Title: Protein content of normal human lung collected at autopsy (1 to 351 of 2461)

Histologically normal lung tissue was obtained at autopsy, and tissue from several donors was pooled before label-free LC-MS/MS. Lung is highly vascular, with a large capillary bed and a connective tissue framework surrounding the airways and alveoli.

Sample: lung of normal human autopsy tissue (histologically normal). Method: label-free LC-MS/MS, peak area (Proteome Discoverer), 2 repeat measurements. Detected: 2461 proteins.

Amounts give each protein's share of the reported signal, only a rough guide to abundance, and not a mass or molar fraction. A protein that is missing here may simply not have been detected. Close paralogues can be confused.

* HBB [4.1%]
* H4C1 [3.5%]
* ALB [3.4%]
* HBD [2.6%]
* ACTA2 [1.7%]
* HBA1 [1.6%]
* ACTB [1.6%]
* FGB [1.1%]
* VIM [1.1%]
* SLC4A1 [1.1%]
* COL6A3 [1.1%]
* H2AX [0.93%]
* FGG [0.84%]
* H2AC20 [0.84%]
* COL6A1 [0.83%]
* H2BC26 [0.83%]
* H2BC12 [0.81%]
* H2AC6 [0.8%]
* ANXA2 [0.8%]
* MYL6B [0.8%]
* H2BC1 [0.68%]
* H2AZ1 [0.66%]
* COL6A2 [0.65%]
* MYH9 [0.6%]
* MYL6 [0.58%]
* FGA [0.53%]
* MYH11 [0.5%]
* H1-3 [0.48%]
* H1-4 [0.48%]
* ACTBL2 [0.46%]
* DEFA3 [0.46%]
* AOC3 [0.45%]
* TPM1 [0.45%]
* TPM4 [0.44%]
* TPM3 [0.44%]
* TPM2 [0.44%]
* FLNA [0.44%]
* H2AC21 [0.43%, found in 1 of 2]
* BGN [0.43%]
* MYH10 [0.42%]
* H2BC19P [0.42%]
* LUM [0.39%]
* MYH14 [0.38%]
* DES [0.38%]
* TGM2 [0.34%]
* ACTN4 [0.34%]
* ACTN1 [0.33%]
* KRT85 [0.33%]
* PRELP [0.33%]
* CAVIN1 [0.32%]
* A2M [0.28%]
* AHNAK [0.27%]
* IGHG1 [0.27%]
* TPSAB1 [0.26%]
* ANXA1 [0.24%]
* LMNA [0.24%]
* GFAP [0.23%]
* COL6A6 [0.23%]
* PRDX2 [0.23%]
* TUBA4A [0.23%]
* CALM2 [0.22%]
* CAV1 [0.22%]
* MPO [0.22%]
* H3-3A [0.21%]
* H3C15 [0.21%]
* ANXA6 [0.21%]
* TUBA1C [0.21%]
* IGKC [0.21%]
* TUBA3D [0.2%]
* EHD2 [0.2%]
* FBN1 [0.2%]
* DCN [0.2%]
* TUBA8 [0.19%]
* IGHM [0.19%]
* FN1 [0.19%]
* ATP5F1A [0.19%]
* KRT8 [0.18%]
* TLN1 [0.17%]
* ADH1A [0.17%]
* ADH1B [0.17%]
* KRT7 [0.17%]
* APCS [0.17%]
* TUBB4B [0.17%]
* TUBB [0.17%]
* TF [0.17%]
* SPTAN1 [0.16%]
* TUBB2A [0.16%]
* TUBB2B [0.16%]
* HSPB1 [0.16%]
* TUBB4A [0.16%]
* TRAP1 [0.15%]
* KRT5 [0.15%]
* KRT6A [0.15%]
* KRT79 [0.15%]
* KRT6B [0.15%]
* CHD9 [0.15%]
* IGHA1 [0.14%]
* PRDX1 [0.14%]
* ANXA5 [0.14%]
* IGHG3 [0.13%]
* CTSG [0.13%]
* EEF1A1 [0.13%]
* ITGB1 [0.13%]
* MYL9 [0.13%]
* DPYSL2 [0.13%]
* MYL12A [0.13%]
* MYO1C [0.13%]
* STOM [0.13%]
* H1-6 [0.13%]
* H1-1 [0.13%]
* RPLP1 [0.12%]
* EEF1A2 [0.12%]
* PRPH [0.12%]
* HP [0.12%]
* LGALS1 [0.12%]
* TUBB3 [0.11%]
* SPTA1 [0.11%]
* ELANE [0.11%]
* ADH1C [0.11%]
* VCL [0.11%]
* COL18A1 [0.1%]
* COL4A2 [0.1%]
* SPTB [0.1%]
* CALR [0.1%]
* HPR [0.1%]
* SLC2A1 [0.1%]
* GSN [0.099%]
* FLNC [0.098%]
* ANK1 [0.098%]
* SPTBN1 [0.098%]
* FLNB [0.097%]
* AGER [0.096%]
* ORM1 [0.096%]
* APOA1 [0.095%]
* HPX [0.094%]
* PPIB [0.094%]
* CLU [0.094%]
* HSP90AA1 [0.09%]
* HSP90AB1 [0.089%]
* CES1 [0.089%]
* AZU1 [0.089%]
* HSPA5 [0.088%]
* TUBB6 [0.087%]
* CRMP1 [0.087%]
* VTN [0.085%]
* MYH1 [0.085%]
* MYH7 [0.085%]
* MYH3 [0.085%]
* MYH4 [0.085%]
* MYH6 [0.085%]
* MYH7B [0.085%]
* MYH13 [0.085%]
* MYH2 [0.085%]
* MYH8 [0.085%]
* IGHG2 [0.083%]
* CSRP1 [0.083%]
* CLTC [0.083%]
* LAMB2 [0.081%]
* HSPA1B [0.081%]
* CD81 [0.08%]
* SEPTIN2 [0.08%]
* CD9 [0.079%]
* MIF [0.079%]
* YWHAZ [0.078%]
* LCN2 [0.078%]
* HSPG2 [0.078%]
* EPHX1 [0.077%]
* VCP [0.077%]
* FHL1 [0.075%]
* APOH [0.075%]
* MSN [0.075%]
* YWHAE [0.073%]
* CANX [0.072%]
* PECAM1 [0.072%]
* TMT1A [0.072%]
* PLEC [0.072%]
* PPIA [0.071%]
* IGHG4 [0.071%]
* C3 [0.071%]
* IGLC2 [0.07%]
* RDX [0.07%]
* IGLL5 [0.069%]
* GNAI2 [0.069%]
* ITGA1 [0.069%]
* LTF [0.069%]
* ATP5F1B [0.068%]
* CAVIN2 [0.068%]
* ALDH2 [0.067%]
* HNRNPK [0.067%]
* GNAL [0.066%]
* GNA12 [0.066%]
* GNAT2 [0.066%]
* LYZ [0.066%]
* MDH2 [0.065%]
* RAP1B [0.065%]
* RAP1A [0.065%]
* CA4 [0.065%]
* POSTN [0.065%]
* EZR [0.065%]
* COL12A1 [0.064%]
* TMEM109 [0.064%]
* MACROH2A1 [0.064%]
* COL1A2 [0.063%]
* P4HB [0.061%]
* GNAI3 [0.061%]
* GNAI1 [0.061%]
* PDIA3 [0.061%]
* RPLP2 [0.06%]
* RPS5 [0.06%]
* HSPA8 [0.06%]
* SFTPA2 [0.059%]
* ANXA4 [0.059%]
* LGALS3 [0.059%]
* HNRNPU [0.058%]
* A1BG [0.058%]
* COL4A1 [0.056%]
* IGLC7 [0.056%]
* RPN1 [0.056%]
* GNB1 [0.055%]
* EPPK1 [0.055%]
* SYPL1 [0.055%]
* CD36 [0.054%]
* RPL11 [0.054%]
* WARS1 [0.054%]
* CP [0.053%]
* IGHV1-3 [0.053%]
* GNAO1 [0.053%]
* CYB5A [0.052%]
* PHB1 [0.052%]
* VDAC2 [0.052%]
* CA1 [0.052%]
* PRTN3 [0.051%]
* LDHC [0.051%]
* ARPC5 [0.05%]
* LAMC1 [0.05%]
* ACTN2 [0.05%]
* PRDX3 [0.049%]
* CAPZA2 [0.049%]
* CD44 [0.049%]
* CRYAB [0.049%]
* RPL12 [0.049%]
* PFN1 [0.049%]
* S100A9 [0.049%]
* IGHA2 [0.049%]
* CNN1 [0.048%]
* CYB5R3 [0.048%]
* DPYSL3 [0.047%]
* GNB2 [0.047%]
* LMNB1 [0.047%]
* EMILIN1 [0.047%]
* HSPA12B [0.047%]
* EHD4 [0.047%]
* PZP [0.047%]
* EPB42 [0.047%]
* LMNB2 [0.046%]
* HNRNPF [0.046%]
* HSPA2 [0.046%]
* HSPA1L [0.046%]
* ITGB2 [0.046%]
* EHD1 [0.046%]
* HLA-A [0.045%]
* CD59 [0.045%]
* ICAM1 [0.045%]
* SEPTIN7 [0.045%]
* B2M [0.045%]
* LPP [0.044%]
* UQCRH [0.044%]
* RAC2 [0.044%]
* SERPINA1 [0.044%]
* GNB4 [0.044%]
* H1-0 [0.043%]
* GNA13 [0.043%]
* NID1 [0.043%]
* EHD3 [0.042%]
* ANXA3 [0.042%]
* MVP [0.042%]
* OGN [0.042%]
* COL14A1 [0.042%]
* IQGAP1 [0.041%]
* S100A10 [0.041%, found in 1 of 2]
* TGFBI [0.041%]
* GPX3 [0.041%]
* CAPZA1 [0.04%]
* HLA-B [0.04%]
* RHOQ [0.04%]
* PLG [0.04%]
* CTNND1 [0.039%]
* HLA-C [0.039%]
* S100A11 [0.039%]
* C9 [0.039%]
* LANCL1 [0.039%]
* PGAM2 [0.038%]
* BST2 [0.038%]
* HLA-DPB1 [0.038%]
* SPTBN4 [0.037%]
* RPN2 [0.037%]
* RAC3 [0.037%]
* RAC1 [0.037%]
* LZTS1 [0.036%, found in 1 of 2]
* ACTN3 [0.036%]
* ALDH1A1 [0.036%]
* PTGES3 [0.036%]
* RPL6 [0.035%]
* TNS1 [0.035%]
* SUSD2 [0.035%]
* MFAP2 [0.035%]
* HNRNPH1 [0.035%]
* FBN2 [0.035%]
* CKAP4 [0.035%]
* PSAP [0.034%]
* TPI1 [0.034%]
* CAP1 [0.034%]
* VDAC1 [0.034%]
* RNASE3 [0.034%]
* HRG [0.034%]
* LAMP1 [0.034%]
* HNRNPM [0.034%]
* GNAS [0.034%]
* ACADVL [0.034%]
* GLUD1 [0.034%]
* SLC25A6 [0.033%]
* SLC25A5 [0.033%]
* RAP1BL [0.033%]
* HSPA6 [0.033%]
* PCBP3 [0.033%]
* SLC44A2 [0.033%]
* ENTPD1 [0.033%]
* RBMXL1 [0.033%]
* CD47 [0.033%]
* RPS13 [0.033%]
* MACROH2A2 [0.032%]
* AP2A2 [0.032%]
* EPB41 [0.032%]
* MT-CO2 [0.032%]
* PDIA6 [0.032%]
* LAMA3 [0.032%]
* RNH1 [0.032%]
* HNRNPC [0.032%]
* VWF [0.032%]
* GC [0.032%]
* YWHAG [0.031%]
* RPL7A [0.031%]
* SQOR [0.031%]
* HNRNPA2B1 [0.031%]
* OLFML1 [0.031%]
* AP2A1 [0.031%]
* APOE [0.031%]
* KCTD12 [0.031%]
* FBLN5 [0.031%]
* FLOT2 [0.031%]
* HSP90B1 [0.03%]

Red-cell proteins (hemoglobins, band 3 anion transporter SLC4A1) and plasma fibrinogen chains rank at the top, reflecting the large blood volume retained in lung. Extracellular matrix components such as collagen VI, biglycan and lumican, together with smooth muscle proteins, reflect the airway and vessel walls. Neutrophil defensin 3 and lysozyme point to neutrophils and other immune cells.